# Pxn Peroxidasin, Drosophila melanogaster

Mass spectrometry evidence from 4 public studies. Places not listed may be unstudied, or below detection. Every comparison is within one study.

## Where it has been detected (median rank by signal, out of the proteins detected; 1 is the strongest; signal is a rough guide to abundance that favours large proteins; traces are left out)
- prepupa [#1400 of 6900 (1 study)]
- flight muscle [#950 of 2200 (1 study)]
- larva [#1700 of 5100 (2 studies, 1100 to 2200)]
- testis [#3500 of 5700 (1 study)]

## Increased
- Lsp2 knockdown vs control [Drosophila melanogaster prepupae]: 1.8× (n=6)